rme-8 (Endocytosis protein RME-8), Caenorhabditis elegans

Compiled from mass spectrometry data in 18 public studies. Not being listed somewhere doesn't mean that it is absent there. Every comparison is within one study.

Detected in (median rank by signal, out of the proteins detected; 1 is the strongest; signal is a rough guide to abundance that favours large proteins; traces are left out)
  young adult; rank 1300 of 5200 (2 studies, 1100 to 1500)
  whole animal; rank 1700 of 5000 (3 studies, 1400 to 2300)
  embryo; rank 1000 of 1900 (1 study)
  dauer larva; rank 1600 of 3100 (1 study)
  whole organism; rank 1900 of 4100 (4 studies, 1500 to 2600)
  whole body; rank 2100 of 5100 (3 studies, 1000 to 2300)
  larva; rank 2000 of 3300 (1 study)

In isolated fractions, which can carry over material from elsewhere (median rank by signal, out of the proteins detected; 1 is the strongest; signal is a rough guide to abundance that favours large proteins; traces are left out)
  whole animal, insoluble fraction; rank 720 of 3900 (1 study)

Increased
  adult day 10 vs adult day 1 — single whole adult Caenorhabditis elegans worms — quantified only in Day 10 (n=10)
  adult day 5 vs adult day 1 — single whole adult Caenorhabditis elegans worms — quantified only in Day 5 (n=11)
  added Sip1 vs no added chaperone — insoluble fraction of lysate from non-synchronized hsp-17 deletion Caenorhabditis elegans heated at 37 °C — 1.6x (n=4)

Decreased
  added Hsp17 vs no added chaperone — soluble fraction of lysate from non-synchronized hsp-17 deletion Caenorhabditis elegans heated at 37 °C — 2.2x (n=4)
  added Sip1 vs no added chaperone — soluble fraction of lysate from non-synchronized hsp-17 deletion Caenorhabditis elegans heated at 37 °C — 7.5x (n=4)

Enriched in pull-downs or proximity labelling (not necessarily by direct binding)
  Sip1 pull-down vs pre-immune serum control, at 20 °C — antiserum co-immunoprecipitations from lysate of mixed-stage Caenorhabditis elegans worms — 2.2x (n=3)
  Hsp16.2 pull-down vs pre-immune serum control, at 20 °C — antiserum co-immunoprecipitations from lysate of mixed-stage Caenorhabditis elegans worms — 2.5x (n=3)
  Sip1 pull-down vs pre-immune serum control, at 37 °C — antiserum co-immunoprecipitations from lysate of mixed-stage Caenorhabditis elegans worms — 6.2x (n=3)
  Hsp16.2 pull-down vs pre-immune serum control, at 37 °C — antiserum co-immunoprecipitations from lysate of mixed-stage Caenorhabditis elegans worms — 6x (n=3)
  TurboID::PRG-1 pull-down vs TurboID::PIE-1 3'UTR control — TurboID proximity-labelling pull-downs from adult Caenorhabditis elegans — 2.3x (n=3)